== Homo sapiens B2R8G6, peptidylprolyl isomerase ==

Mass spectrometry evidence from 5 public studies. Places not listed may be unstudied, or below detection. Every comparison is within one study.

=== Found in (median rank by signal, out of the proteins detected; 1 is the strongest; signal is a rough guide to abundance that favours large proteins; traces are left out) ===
• coronary artery smooth muscle cells | rank 840 of 4000 (1 study)
• H9 embryonic stem cells | rank 1100 of 4600 (1 study)
• breast | rank 4600 of 7300 (1 study)

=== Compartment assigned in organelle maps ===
• endoplasmic reticulum | HEK293 cells

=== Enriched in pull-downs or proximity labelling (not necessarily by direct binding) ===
• TOM20-miniTurbo BioID vs CPT1A-miniTurbo BioID control — streptavidin pull-downs of biotinylated proteins from human HCT116 cells expressing endogenous miniTurbo fusions — 3-fold (n=2)